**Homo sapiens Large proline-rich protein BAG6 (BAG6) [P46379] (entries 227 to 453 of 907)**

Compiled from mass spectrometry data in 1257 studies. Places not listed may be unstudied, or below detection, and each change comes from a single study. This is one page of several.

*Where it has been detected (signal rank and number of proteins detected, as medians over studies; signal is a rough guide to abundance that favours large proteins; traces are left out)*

- NCI-H1650 cells  #920 of 3300 (1 study)
- KMS-34 cells  #1100 of 4700 (1 study)
- neural stem cells  #1500 of 8400 (2 studies, 990 to 1900)
- iPSC-derived myoblasts  #1200 of 5700 (1 study)
- RS4;11 cells  #1200 of 5800 (1 study)
- Caco-2 cells  #1100 of 4900 (6 studies, 28 to 2200)
- HMC3 cells  #1400 of 8100 (2 studies, 1300 to 1600)
- liver endothelial cells  #1500 of 8400 (1 study)
- 293T cells (Homo sapiens with Severe acute respiratory syndrome coronavirus 2)  #1400 of 7600 (1 study)
- HEL cells  #1200 of 5500 (1 study)
- OCI-AML2 cells  #1200 of 5200 (2 studies, 1100 to 1200)
- ME-1 cells  #1200 of 5800 (1 study)
- NB4 cells  #1100 of 4900 (2 studies, 950 to 1300)
- pancreatic cancer cell lines  #950 of 3500 (1 study)
- EA.hy926 cells  #1400 of 7900 (2 studies, 1400 to 1500)
- ACHN cells  #940 of 3400 (1 study)
- 2-cell embryo  #1300 of 6100 (1 study)
- AsPC-1 cells  #1000 of 4000 (3 studies, 880 to 1300)
- 293T cells  #1200 of 5400 (2 studies, 920 to 1500)
- BxPC-3 cells  #940 of 3300 (3 studies, 930 to 1200)
- A549-ACE2 cells  #1200 of 5700 (3 studies, 860 to 1600)
- U2OS cells  #1200 of 5200 (18 studies, middle half 980 to 1400)
- colorectal cancer organoids  #1300 of 6300 (2 studies, 1100 to 1500)
- SUP-T1 cells  #850 of 2700 (2 studies, 780 to 920)
- RD cells  #1400 of 7700 (2 studies, 990 to 1900)
- PEER cells  #950 of 3400 (1 study)
- A549-ACE2 cells (Homo sapiens with Severe acute respiratory syndrome coronavirus 2)  #1200 of 5700 (3 studies, 880 to 1500)
- ALL-SIL cells  #940 of 3300 (1 study)
- germinal vesicle oocytes  #1300 of 6000 (1 study)
- WaGa cells (Homo sapiens with Merkel cell polyomavirus)  #1100 of 4200 (1 study)
- HEK293 Flp-In cells  #1500 of 8400 (1 study)
- CA1 region of hippocampus  #1200 of 5300 (1 study)
- OPM-2 cells  #1500 of 8100 (1 study)
- A549-ACE2 cells (Homo sapiens with Severe acute respiratory syndrome-related coronavirus)  #1200 of 5700 (1 study)
- HPB-ALL cells  #940 of 3200 (1 study)
- A549 cells (Homo sapiens with Simian adenovirus Y25 with Severe acute respiratory syndrome coronavirus 2)  #1300 of 6400 (1 study)
- HUVEC-CS cells  #1300 of 5900 (1 study)
- NIH:OVCAR-3 cells  #1200 of 4900 (1 study)
- BLM cells  #1500 of 7700 (1 study)
- DU145 cells  #1300 of 6200 (2 studies)
- Kasumi-1 cells  #1100 of 4500 (3 studies, 1000 to 1200)
- triple-negative breast cancer cells  #790 of 2300 (1 study)
- myotubes  #980 of 3500 (2 studies, 800 to 1200)
- substantia nigra  #1200 of 5000 (2 studies, 920 to 1400)
- iPSC-derived neuronal cells  #1500 of 7600 (1 study)
- dermal microvascular endothelial cells  #1400 of 6700 (2 studies, 840 to 1900)
- pancreatic cancer cells  #1300 of 6300 (3 studies, 1100 to 2500)
- HEL92.1.7 cells  #1300 of 5800 (1 study)
- U251 cells  #1200 of 5400 (3 studies, 1200 to 1400)
- kidney tubulointerstitium  #1400 of 6800 (1 study)
- T24 cells  #1100 of 4400 (4 studies, 990 to 1200)
- OVCAR-3 cells  #1600 of 8700 (2 studies, 1300 to 1900)
- MIA PaCa-2 cells  #1200 of 5100 (13 studies, middle half 1000 to 1400)
- A549 cells  #1400 of 6300 (27 studies, middle half 1200 to 1500)
- JJN-3 cells  #1600 of 8400 (1 study)
- MDA-MB-231 cells  #1200 of 4700 (35 studies, middle half 810 to 1300)
- pancreatic islets  #1200 of 4700 (3 studies, 1000 to 2700)
- embryonic stem cells  #1400 of 7100 (6 studies, 910 to 2400)
- MCF10A cells  #1300 of 6000 (8 studies, middle half 1200 to 1600)
- colon goblet cells  #1400 of 6800 (1 study)
- A-498 cells  #1300 of 5300 (2 studies, 1000 to 1500)
- ECRF24 cells  #990 of 3300 (1 study)
- BT-549 cells  #1300 of 5900 (4 studies, 480 to 1700)
- BEAS-2B cells  #1200 of 5100 (2 studies, 1000 to 1400)
- induced neurons  #1300 of 5900 (5 studies, 1000 to 3300)
- iPSC-derived cardiac cells  #1400 of 6800 (1 study)
- Huh7 cells  #1500 of 7000 (12 studies, middle half 1200 to 1700)
- endothelial colony forming cells  #1600 of 8300 (1 study)
- A549-hACE2 cells  #1400 of 6700 (1 study)
- Purkinje cells  #1000 of 3400 (1 study)
- CD8+ T cells  #920 of 2800 (2 studies, 610 to 1200)
- HL-60 cells  #1300 of 5400 (5 studies, 1000 to 2000)
- brain organoids (Homo sapiens with Oropouche virus)  #1300 of 5200 (1 study)
- motor cortex  #970 of 3000 (1 study)
- neuroblastoma cells  #1100 of 3800 (1 study)
- brainstem organoids  #970 of 3000 (1 study)
- lentoid bodies  #1600 of 8700 (1 study)
- Ramos cells  #1200 of 4500 (5 studies, 230 to 1400)
- BE(2)-C cells  #1300 of 5400 (2 studies, 800 to 1800)
- HepAD38 cells  #1200 of 4400 (1 study)
- A549-hACE2 cells (Homo sapiens with Severe acute respiratory syndrome coronavirus 2)  #1500 of 6700 (1 study)
- MOLT-16 cells  #1000 of 3400 (1 study)
- MOLT-4 cells  #1300 of 5600 (2 studies, 970 to 1700)
- glioblastoma stem cells  #1000 of 3400 (1 study)
- bladder cancer cell lines  #1300 of 4900 (1 study)
- Merkel cell carcinoma xenograft tumor (Homo sapiens with Mus musculus)  #1900 of 11000 (1 study)
- PeTa cells  #1100 of 3700 (1 study)
- A549 cells (Homo sapiens with Human adenovirus C serotype 5)  #1400 of 5600 (1 study)
- cultured adipocytes  #1400 of 6000 (1 study)
- organotypic epidermis  #1500 of 6700 (1 study)
- Huh7 cells (Homo sapiens with Severe acute respiratory syndrome coronavirus 2)  #1400 of 5900 (2 studies, 1200 to 1600)
- glioblastoma cells  #1500 of 6400 (5 studies, 1200 to 1800)
- 451Lu cells  #1100 of 4000 (1 study)
- A375R cells  #1400 of 5600 (1 study)
- HepG2 cells  #1400 of 5800 (21 studies, middle half 1200 to 1800)
- intestinal epithelial cell monolayers  #1400 of 5500 (1 study)
- MM.1S cells  #1400 of 5600 (8 studies, middle half 1100 to 1700)
- SK-N-BE(2)-C cells  #1300 of 4700 (1 study)
- temporal cortex  #1300 of 4800 (2 studies, 1100 to 1400)
- WPMY-1 cells  #1000 of 3100 (1 study)
- PL45 cells  #920 of 2500 (1 study)
- kidney tubules  #1300 of 5000 (1 study)
- aortic endothelial cells  #1400 of 6100 (2 studies)
- HMy2.C1R cells  #1600 of 7700 (1 study)
- HFF-1 cells (Homo sapiens with Human betaherpesvirus 5)  #1300 of 5100 (1 study)
- LOUCY cells  #1100 of 3600 (1 study)
- SCaBER cells  #1400 of 5400 (1 study)
- A375 cells  #1400 of 6000 (13 studies, middle half 1300 to 1700)
- Hs 578T cells  #1400 of 5600 (2 studies, 470 to 2300)
- HUVEC  #1500 of 6300 (6 studies, 970 to 2000)
- adrenal gland  #1500 of 6300 (3 studies, 970 to 1500)
- pancreatic duct-like organoids  #1300 of 5200 (2 studies, 1300 to 1400)
- DLD-1 cells  #1200 of 3800 (9 studies, middle half 840 to 1400)
- jejunal mucosa  #1500 of 6400 (1 study)
- metastatic tumor  #860 of 2100 (1 study)
- UPMD2 cells  #1100 of 3200 (1 study)
- PSN1 cells  #1800 of 8900 (1 study)
- LX-2 cells  #1600 of 7300 (2 studies, 1500 to 1700)
- LS1034 cells  #1700 of 7900 (1 study)
- 2102Ep cells  #1100 of 3200 (1 study)
- ChiPS4 cells  #1200 of 3900 (1 study)
- hepatic stellate cells  #1500 of 6400 (1 study)
- H460 cells  #1300 of 4800 (2 studies, 640 to 2000)
- LN-18 cells  #900 of 2300 (1 study)
- vertebra  #1400 of 5700 (1 study)
- intestine  #970 of 2600 (1 study)
- umbilical vein endothelial cells  #1400 of 5600 (4 studies, 1200 to 1600)
- imBMEP-A cells  #1100 of 3500 (1 study)
- macrophages  #1200 of 3600 (2 studies, 1000 to 1300)
- SaOS-2 cells  #1400 of 5400 (2 studies, 1100 to 1700)
- skin organoid epidermis  #1600 of 7100 (1 study)
- SW480 and SW620 cells  #1200 of 3700 (1 study)
- melanoma tumor  #1000 of 2700 (1 study)
- T-ALL cells  #1300 of 4800 (2 studies, 1300 to 1400)
- Ewing sarcoma xenograft tumors (Homo sapiens with Mus musculus)  #1400 of 5600 (1 study)
- skeletal muscle fibers  #900 of 2200 (3 studies, 820 to 940)
- pheochromocytoma cells  #1200 of 3600 (1 study)
- hippocampus  #1300 of 4200 (3 studies, 470 to 1800)
- hTERT RPE-1 cells  #1700 of 7100 (3 studies, 1400 to 2000)
- neural stem cell spheroids  #1000 of 2600 (1 study)
- skull bone marrow  #1300 of 4300 (1 study)
- H226 cells  #1100 of 3100 (1 study)
- pluripotent stem cell-derived neurons  #1300 of 4100 (1 study)
- VCaP cells  #1600 of 6300 (2 studies, 1400 to 1700)
- platelets  #1100 of 3300 (6 studies, 900 to 1500)
- cerebral organoids  #1500 of 5700 (8 studies, middle half 1400 to 1900)
- THP-1 cells (Homo sapiens with Mycobacterium marinum)  #1100 of 3100 (1 study)
- ovarian clear cell carcinoma cells  #1600 of 6100 (1 study)
- bone marrow reticulocytes  #830 of 1700 (1 study)
- liver spheroids  #1500 of 5900 (1 study)
- HPAF-II cells  #1000 of 2700 (3 studies, 860 to 1200)
- A431 cells  #1600 of 6200 (4 studies, 1000 to 2100)
- low-grade serous ovarian carcinoma cell lines  #1500 of 5500 (1 study)
- HSB-2 cells  #1200 of 3300 (1 study)
- HCC1937 cells  #1300 of 4100 (1 study)
- lung microvascular endothelial cells  #1400 of 4600 (1 study)
- iPSC-derived astrocytes (Homo sapiens with JC polyomavirus)  #1800 of 7600 (1 study)
- astrocytes  #1300 of 4000 (3 studies, 1300 to 2000)
- iPSC-derived neurons  #1700 of 6800 (6 studies, 1300 to 2000)
- OMM2.5 cells  #1200 of 3400 (1 study)
- pericytes (Homo sapiens with Human immunodeficiency virus 1 with Severe acute respiratory syndrome coronavirus 2)  #1700 of 6500 (1 study)
- HaCaT cells  #1400 of 4900 (6 studies, 700 to 3800)
- peripheral blood mononuclear cells  #1600 of 6100 (4 studies, 1400 to 2200)
- NLF cells  #1200 of 3600 (1 study)
- HD-MB03 cells  #1400 of 4300 (2 studies, 980 to 1700)
- tumor pericytes  #1500 of 5600 (1 study)
- THP-1 cells (Homo sapiens with Semliki Forest virus)  #1500 of 4900 (1 study)
- Burkitt lymphoma tumor  #1400 of 4900 (1 study)
- NCI-H838 cells  #1200 of 3100 (1 study)
- A431/CCKBR cells  #1200 of 3500 (1 study)
- mammary xenograft tumor (Homo sapiens with Mus musculus)  #1900 of 8100 (1 study)
- pelvis bone marrow  #1500 of 5500 (1 study)
- RT-112 cells  #1100 of 2600 (2 studies, 1000 to 1100)
- H292 cells  #860 of 1700 (1 study)
- skull  #1400 of 4200 (2 studies, 1200 to 1500)
- DKFZ-BT66 cells  #1600 of 5700 (1 study)
- NBL-S cells  #1300 of 3900 (1 study)
- kidney tubular epithelial cells  #2000 of 9200 (1 study)
- HPDE cells  #1100 of 2500 (1 study)
- H4 neuroglioma cells  #1200 of 3500 (1 study)
- UPMM2 cells  #1200 of 3000 (1 study)
- pericytes (Homo sapiens with Severe acute respiratory syndrome coronavirus 2)  #1700 of 6500 (1 study)
- stratum corneum  #1300 of 3500 (1 study)
- 143B cells  #1400 of 4500 (1 study)
- THP-1 macrophages (Homo sapiens with Vaccinia virus)  #1800 of 7200 (1 study)
- SK-N-SH cells  #1200 of 3300 (1 study)
- tumor  #1700 of 6200 (1 study)
- HT-1080 cells  #1500 of 5000 (5 studies, 1200 to 1900)
- N/TERT keratinocytes  #1500 of 4700 (1 study)
- adipocytes  #1300 of 3700 (2 studies, 1200 to 1400)
- Expi293F cells  #1300 of 3400 (1 study)
- iPSC-derived podocytes  #1300 of 3400 (1 study)
- SK-N-SH cells (Homo sapiens with Japanese encephalitis virus)  #1200 of 3200 (1 study)
- iPSC-derived dopaminergic neurons  #2000 of 8800 (1 study)
- neural progenitor cells  #1700 of 6500 (4 studies, 1100 to 2600)
- SK-N-SH cells (Homo sapiens with West Nile virus)  #1200 of 3200 (1 study)
- breast tumor  #1400 of 4100 (7 studies, 1200 to 2000)
- RPTEC/TERT1 cells  #1300 of 3300 (2 studies, 1200 to 1300)
- MelJuSo cells  #1500 of 5000 (2 studies, 1400 to 1600)
- hematopoietic stem cells  #1300 of 3500 (1 study)
- lung tumor  #1500 of 4700 (5 studies, 1200 to 2400)
- UM-UC-3 cells  #1400 of 4100 (2 studies, 1000 to 1800)
- RCC4 cells  #1700 of 6300 (1 study)
- pancreatic neuroendocrine neoplasm  #1800 of 7000 (1 study)
- hepatocyte-like cells  #1300 of 3300 (1 study)
- induced hepatocytes  #1700 of 5900 (1 study)
- activated CD4+ T cells  #1300 of 3400 (1 study)
- skeletal muscle  #1400 of 4200 (5 studies, 270 to 3000)
- pluripotent stem cells  #1700 of 5600 (1 study)
- HPNE cells  #1500 of 4900 (1 study)
- colorectal adenoma  #1600 of 5200 (2 studies, 1400 to 1800)
- iPSC-derived cardiomyocytes  #1500 of 4600 (8 studies, middle half 1400 to 1700)
- MEG-01 cells  #1900 of 7300 (2 studies, 1500 to 2300)
- mesenchymal stem cells  #1800 of 6300 (3 studies, 1500 to 2200)
- frontal cortex  #1300 of 3700 (5 studies, 620 to 2400)
- LN-229 cells  #1200 of 2900 (1 study)
- AC16 cells (Homo sapiens with Severe acute respiratory syndrome coronavirus 2)  #1500 of 4400 (1 study)
- skin tumor  #1800 of 6500 (1 study)
- monocyte-derived macrophages  #1700 of 5700 (6 studies, 1400 to 2700)
- A549 cells (Homo sapiens with Severe acute respiratory syndrome coronavirus 2)  #1400 of 4100 (4 studies, 1000 to 1500)
- RMG-1 cells  #1100 of 2500 (1 study)
- pelvis  #1700 of 5400 (1 study)
- SiHa cells (Homo sapiens with Human papillomavirus type 16)  #1400 of 3900 (1 study)
- pancreas  #1500 of 4500 (5 studies, 630 to 2000)
- diffuse intrinsic pontine glioma cells  #1100 of 2600 (1 study)
- Caki-1 cells  #1200 of 2800 (2 studies, 1000 to 1300)
- MKL-1 cells (Homo sapiens with Merkel cell polyomavirus)  #1400 of 3900 (1 study)